tatA (Sec-independent protein translocase protein TatA) in Bordetella pertussis

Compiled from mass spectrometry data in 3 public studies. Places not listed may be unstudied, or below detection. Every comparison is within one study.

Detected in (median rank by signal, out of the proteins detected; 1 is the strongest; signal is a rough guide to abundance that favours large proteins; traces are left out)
cultured cells — rank 170 of 1500 (3 studies, 130 to 710)

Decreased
Bordetella pertussis Tohama I cultured in Steiner-Scholte medium; hfq deletion vs wild type, both in iron-depleted medium: quantified only in WT iron-depleted (n=4)
Bordetella pertussis Tohama I cultured in Steiner-Scholte medium; iron-depleted vs iron-replete medium, hfq mutant: quantified only in hfq mutant iron-replete (n=4)